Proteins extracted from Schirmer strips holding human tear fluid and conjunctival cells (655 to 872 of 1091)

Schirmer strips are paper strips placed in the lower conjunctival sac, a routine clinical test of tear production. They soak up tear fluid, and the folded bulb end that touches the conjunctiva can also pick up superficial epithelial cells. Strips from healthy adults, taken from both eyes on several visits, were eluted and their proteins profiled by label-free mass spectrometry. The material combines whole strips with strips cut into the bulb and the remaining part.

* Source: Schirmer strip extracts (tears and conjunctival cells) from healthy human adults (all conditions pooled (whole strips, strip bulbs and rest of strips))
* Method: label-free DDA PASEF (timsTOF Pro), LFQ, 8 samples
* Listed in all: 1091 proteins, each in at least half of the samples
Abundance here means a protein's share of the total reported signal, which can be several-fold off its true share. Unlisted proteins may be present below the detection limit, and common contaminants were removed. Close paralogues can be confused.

* PFDN6 (Prefoldin subunit 6) [36 ppm]
* FAM3B (Protein FAM3B) [36 ppm]
* ATOX1 (Copper transport protein ATOX1) [36 ppm]
* ECHS1 (Enoyl-CoA hydratase, mitochondrial) [36 ppm]
* C4BPA (C4b-binding protein alpha chain) [36 ppm]
* AQP5 (Aquaporin-5) [36 ppm]
* TPD52L2 (Tumor protein D54) [36 ppm]
* CTPS1 (CTP synthase 1) [36 ppm]
* HEXA (Beta-hexosaminidase subunit alpha) [36 ppm]
* EPS8L1 (Epidermal growth factor receptor kinase substrate 8-like protein 1) [36 ppm]
* PYCARD (Apoptosis-associated speck-like protein containing a CARD) [35 ppm]
* FOLR1 (Folate receptor alpha) [35 ppm]
* ALDH16A1 (Aldehyde dehydrogenase family 16 member A1) [35 ppm]
* PSMD10 (26S proteasome non-ATPase regulatory subunit 10) [35 ppm]
* DSC2 (Desmocollin-2) [35 ppm]
* PSMF1 (Proteasome inhibitor PI31 subunit) [35 ppm]
* GPX4 (Phospholipid hydroperoxide glutathione peroxidase GPX4) [35 ppm]
* S100A14 (Protein S100-A14) [35 ppm]
* ERP29 (Endoplasmic reticulum resident protein 29) [35 ppm]
* RPS21 (Small ribosomal subunit protein eS21) [34 ppm]
* C5 (Complement C5) [34 ppm]
* C8A (Complement component C8 alpha chain) [34 ppm]
* CNBP (CCHC-type zinc finger nucleic acid binding protein) [34 ppm]
* CCT5 (T-complex protein 1 subunit epsilon) [34 ppm]
* CAT (Catalase) [34 ppm]
* CCDC6 (Coiled-coil domain-containing protein 6) [34 ppm]
* C1QC (Complement C1q subcomponent subunit C) [34 ppm]
* SERPINI1 (Neuroserpin) [34 ppm]
* OLA1 (Obg-like ATPase 1) [33 ppm]
* RPS7 (Small ribosomal subunit protein eS7) [33 ppm]
* MAN2B1 (Lysosomal alpha-mannosidase) [33 ppm]
* BROX (BRO1 domain-containing protein BROX) [33 ppm]
* SHTN1 (Shootin-1) [33 ppm]
* ANXA8L1 (Annexin A8-like protein 1) [33 ppm]
* CHID1 (Chitinase domain-containing protein 1) [33 ppm]
* AP1B1 (AP-1 complex subunit beta-1) [33 ppm]
* FURIN (Furin) [33 ppm]
* TPPP3 (Tubulin polymerization-promoting protein family member 3) [33 ppm]
* SLIT3 (Slit homolog 3 protein) [33 ppm]
* LUM (Lumican) [33 ppm]
* PSCA (Prostate stem cell antigen) [33 ppm]
* CTSF (Cathepsin F) [32 ppm]
* XPNPEP1 (Xaa-Pro aminopeptidase 1) [32 ppm]
* NPDC1 (Neural proliferation differentiation and control protein 1) [32 ppm]
* CLTB (Clathrin light chain B) [32 ppm]
* PAICS (Bifunctional phosphoribosylaminoimidazole carboxylase/phosphoribosylaminoimidazole succinocarboxamide synthetase) [32 ppm]
* CKMT1A (Creatine kinase U-type, mitochondrial) [32 ppm]
* MAT2A (S-adenosylmethionine synthase isoform type-2) [32 ppm]
* MPST (3-mercaptopyruvate sulfurtransferase) [32 ppm]
* HNRNPA3 (Heterogeneous nuclear ribonucleoprotein A3) [32 ppm]
* NT5C (5'(3')-deoxyribonucleotidase, cytosolic type) [32 ppm]
* GYG1 (Glycogenin-1) [32 ppm]
* GIPC1 (PDZ domain-containing protein GIPC1) [31 ppm]
* MAPK1 (Mitogen-activated protein kinase 1) [31 ppm]
* VPS29 (Vacuolar protein sorting-associated protein 29) [31 ppm]
* APEX1 (DNA repair nuclease/redox regulator APEX1) [31 ppm]
* NAGLU (Alpha-N-acetylglucosaminidase) [31 ppm]
* SUMF2 (Inactive C-alpha-formylglycine-generating enzyme 2) [31 ppm]
* GARS1 (Glycine--tRNA ligase) [31 ppm]
* H1-5 (Histone H1.5) [31 ppm]
* XDH (Xanthine dehydrogenase/oxidase) [31 ppm]
* EIF1/EIF1B (Eukaryotic translation initiation factor 1) [31 ppm]
* RPL14 (Large ribosomal subunit protein eL14) [30 ppm]
* B4GAT1 (Beta-1,4-glucuronyltransferase 1) [30 ppm]
* VWA5A (von Willebrand factor A domain-containing protein 5A) [30 ppm]
* HADHA (Trifunctional enzyme subunit alpha, mitochondrial) [30 ppm]
* TOM1 (Target of Myb1 membrane trafficking protein) [30 ppm]
* PSMB10 (Proteasome subunit beta type-10) [30 ppm]
* B4GALT1 (Beta-1,4-galactosyltransferase 1) [30 ppm]
* ANXA7 (Annexin A7) [30 ppm]
* PFN2 (Profilin-2) [30 ppm]
* STARD10 (START domain-containing protein 10) [30 ppm]
* ARG1 (Arginase-1) [30 ppm]
* STK26/STK25 (Serine/threonine-protein kinase 26) [30 ppm]
* ABRACL (Costars family protein ABRACL) [30 ppm]
* HLA-B (HLA class I histocompatibility antigen, B alpha chain) [29 ppm]
* RANBP1 (Ran-specific GTPase-activating protein) [29 ppm]
* ST6GAL1 (Beta-galactoside alpha-2,6-sialyltransferase 1) [29 ppm]
* VAT1 (Synaptic vesicle membrane protein VAT-1 homolog) [29 ppm]
* LGMN (Legumain) [29 ppm]
* RPL19 (Large ribosomal subunit protein eL19) [29 ppm]
* HSPA9 (Stress-70 protein, mitochondrial) [29 ppm]
* CLIC3 (Chloride intracellular channel protein 3) [29 ppm]
* LYPLA1 (Acyl-protein thioesterase 1) [29 ppm]
* UBE2D2/UBE2D3 (Ubiquitin-conjugating enzyme E2 D2) [29 ppm]
* CDA (Cytidine deaminase) [28 ppm]
* ADGRG6 (Adhesion G-protein coupled receptor G6) [28 ppm]
* SEPTIN7 (Septin-7) [28 ppm]
* RPL27A (Large ribosomal subunit protein uL15) [28 ppm]
* TLN1 (Talin-1) [28 ppm]
* SMS (Spermine synthase) [28 ppm]
* CXCL17 (C-X-C motif chemokine 17) [28 ppm]
* HARS1 (Histidine--tRNA ligase, cytoplasmic) [28 ppm]
* GALE (UDP-glucose 4-epimerase) [28 ppm]
* AARS1 (Alanine--tRNA ligase, cytoplasmic) [27 ppm]
* GGT6 (Glutathione hydrolase 6) [27 ppm]
* BBOX1 (Gamma-butyrobetaine dioxygenase) [27 ppm]
* LGALS7 (Galectin-7) [27 ppm]
* PAFAH1B2 (Platelet-activating factor acetylhydrolase IB subunit alpha2) [27 ppm]
* GMPR2 (GMP reductase 2) [27 ppm]
* COPA (Coatomer subunit alpha) [27 ppm]
* ARCN1 (Coatomer subunit delta) [27 ppm]
* MFGE8 (Lactadherin) [27 ppm]
* USP14 (Ubiquitin carboxyl-terminal hydrolase 14) [27 ppm]
* LYPD3 (Ly6/PLAUR domain-containing protein 3) [27 ppm]
* ORM1 (Alpha-1-acid glycoprotein 1) [26 ppm]
* ATRN (Attractin) [26 ppm]
* TXNRD1 (Thioredoxin reductase 1, cytoplasmic) [26 ppm]
* PDAP1 (28 kDa heat- and acid-stable phosphoprotein) [26 ppm]
* XRCC6 (X-ray repair cross-complementing protein 6) [26 ppm]
* OSTF1 (Osteoclast-stimulating factor 1) [26 ppm]
* CPNE3 (Copine-3) [26 ppm]
* OS9 (Protein OS-9) [26 ppm]
* KLK11 (Kallikrein-11) [26 ppm]
* ANGPTL1 (Angiopoietin-related protein 1) [26 ppm]
* S100A13 (Protein S100-A13) [26 ppm]
* ENO2 (Gamma-enolase) [26 ppm]
* CFD (Complement factor D) [25 ppm]
* NEU1 (Sialidase-1) [25 ppm]
* RPL23A (Large ribosomal subunit protein uL23) [25 ppm]
* LRRC47 (Leucine-rich repeat-containing protein 47) [25 ppm]
* DPP7 (Dipeptidyl peptidase 2) [25 ppm]
* EIF2S3/EIF2S3B (Eukaryotic translation initiation factor 2 subunit 3) [25 ppm]
* GSPT1/GSPT2 (Eukaryotic peptide chain release factor GTP-binding subunit ERF3A) [25 ppm]
* MUC1 (Mucin-1) [25 ppm]
* HEBP1 (Heme-binding protein 1) [25 ppm]
* AIMP1 (Aminoacyl tRNA synthase complex-interacting multifunctional protein 1) [25 ppm]
* NAPA (Alpha-soluble NSF attachment protein) [25 ppm]
* CPD (Carboxypeptidase D) [25 ppm]
* NPM1 (Nucleophosmin) [25 ppm]
* RPL11 (Large ribosomal subunit protein uL5) [24 ppm]
* GBE1 (1,4-alpha-glucan-branching enzyme) [24 ppm]
* EPRS1 (Bifunctional glutamate/proline--tRNA ligase) [24 ppm]
* GOT1 (Aspartate aminotransferase, cytoplasmic) [24 ppm]
* PPCS (Phosphopantothenate--cysteine ligase) [24 ppm]
* SNX5 (Sorting nexin-5) [24 ppm]
* RPL9 (Large ribosomal subunit protein uL6) [24 ppm]
* PDCD4 (Programmed cell death protein 4) [24 ppm]
* CDC37 (Hsp90 co-chaperone Cdc37) [24 ppm]
* RPL22 (Large ribosomal subunit protein eL22) [24 ppm]
* UPK3BL2/UPK3BL1 (Uroplakin-3b-like protein 2) [23 ppm]
* HMGB2 (High mobility group protein B2) [23 ppm]
* CASP3 (Caspase-3) [23 ppm]
* HNRNPU (Heterogeneous nuclear ribonucleoprotein U) [23 ppm]
* COPE (Coatomer subunit epsilon) [23 ppm]
* PBDC1 (Protein PBDC1) [23 ppm]
* RPS10/RPS10P5 (Small ribosomal subunit protein eS10) [23 ppm]
* TUBA1C (Tubulin alpha-1C chain) [23 ppm]
* KPNB1 (Importin subunit beta-1) [23 ppm]
* FBP2 (Fructose-1,6-bisphosphatase isozyme 2) [23 ppm]
* NOL3 (Nucleolar protein 3) [23 ppm]
* RPL32 (Large ribosomal subunit protein eL32) [23 ppm]
* MB (Myoglobin) [23 ppm]
* FASN (Fatty acid synthase) [23 ppm]
* GRB2 (Growth factor receptor-bound protein 2) [22 ppm]
* YBX3 (Y-box-binding protein 3) [22 ppm]
* ARPC1A (Actin-related protein 2/3 complex subunit 1A) [22 ppm]
* RPL18 (Large ribosomal subunit protein eL18) [22 ppm]
* FKBP4 (Peptidyl-prolyl cis-trans isomerase FKBP4) [22 ppm]
* GCNT3 (Beta-1,3-galactosyl-O-glycosyl-glycoprotein beta-1,6-N-acetylglucosaminyltransferase 3) [22 ppm]
* PPA2 (Inorganic pyrophosphatase 2, mitochondrial) [22 ppm]
* C11orf54 (Ester hydrolase C11orf54) [22 ppm]
* TRIM25 (E3 ubiquitin/ISG15 ligase TRIM25) [22 ppm]
* PPIL3 (Peptidyl-prolyl cis-trans isomerase-like 3) [22 ppm]
* ENOPH1 (Enolase-phosphatase E1) [22 ppm]
* S100A16 (Protein S100-A16) [21 ppm]
* DDX39B/DDX39A (Spliceosome RNA helicase DDX39B) [21 ppm]
* SULT2B1 (Sulfotransferase 2B1) [21 ppm]
* QARS1 (Glutamine--tRNA ligase) [21 ppm]
* FLNA (Filamin-A) [21 ppm]
* RBX1 (E3 ubiquitin-protein ligase RBX1) [21 ppm]
* SRI (Sorcin) [21 ppm]
* DYNC1I2 (Cytoplasmic dynein 1 intermediate chain 2) [21 ppm]
* ARRB1 (Beta-arrestin-1) [21 ppm]
* SIAE (Sialate O-acetylesterase) [21 ppm]
* SYNCRIP (Heterogeneous nuclear ribonucleoprotein Q) [21 ppm]
* TJP2 (Tight junction protein 2) [21 ppm]
* CFHR1 (Complement factor H-related protein 1) [21 ppm]
* AP1M2 (AP-1 complex subunit mu-2) [21 ppm]
* CAND1 (Cullin-associated NEDD8-dissociated protein 1) [21 ppm]
* SSB (Lupus La protein) [20 ppm]
* RPL27 (Large ribosomal subunit protein eL27) [20 ppm]
* VTA1 (Vacuolar protein sorting-associated protein VTA1 homolog) [20 ppm]
* AKR1B1 (Aldo-keto reductase family 1 member B1) [20 ppm]
* ACTR1A (Alpha-centractin) [20 ppm]
* ARSA (Arylsulfatase A) [20 ppm]
* NME3 (Nucleoside diphosphate kinase 3) [20 ppm]
* TES (Testin) [20 ppm]
* CRK (Adapter molecule crk) [20 ppm]
* BPNT1 (3'(2'),5'-bisphosphate nucleotidase 1) [20 ppm]
* IGHV3-23 (Immunoglobulin heavy variable 3-23) [20 ppm]
* IL18 (Interleukin-18) [20 ppm]
* UBE2K (Ubiquitin-conjugating enzyme E2 K) [20 ppm]
* DDT/DDTL (D-dopachrome decarboxylase) [20 ppm]
* STX7 (Syntaxin-7) [20 ppm]
* MAP4 (Microtubule-associated protein 4) [19 ppm]
* PTRHD1 (Putative peptidyl-tRNA hydrolase PTRHD1) [19 ppm]
* DSP (Desmoplakin) [19 ppm]
* TP53I3 (Quinone oxidoreductase PIG3) [19 ppm]
* NT5C2 (Cytosolic purine 5'-nucleotidase) [19 ppm]
* H3C15 (Histone H3.2) [19 ppm]
* CYB5R3 (NADH-cytochrome b5 reductase 3) [19 ppm]
* LYN (Tyrosine-protein kinase Lyn) [19 ppm]
* PSMC4 (26S proteasome regulatory subunit 6B) [19 ppm]
* SSH3 (Protein phosphatase Slingshot homolog 3) [19 ppm]
* SNX6 (Sorting nexin-6) [19 ppm]
* SERPINF2 (Alpha-2-antiplasmin) [19 ppm]
* RPS9 (Small ribosomal subunit protein uS4) [19 ppm]
* CBX3 (Chromobox protein homolog 3) [19 ppm]
* HSPA13 (Heat shock 70 kDa protein 13) [18 ppm]
* ITGBL1 (Integrin beta-like protein 1) [18 ppm]
* PRKAR2A (cAMP-dependent protein kinase type II-alpha regulatory subunit) [18 ppm]
* XRCC5 (X-ray repair cross-complementing protein 5) [18 ppm]
* CYRIB (CYFIP-related Rac1 interactor B) [18 ppm]
* PGRMC1 (Membrane-associated progesterone receptor component 1) [18 ppm]
* H2BC13/H2BC14/H2BC15/… (Histone H2B type 1-L) [18 ppm]
* ATP6V1E1 (V-type proton ATPase subunit E 1) [18 ppm]
* ELOC (Elongin-C) [18 ppm]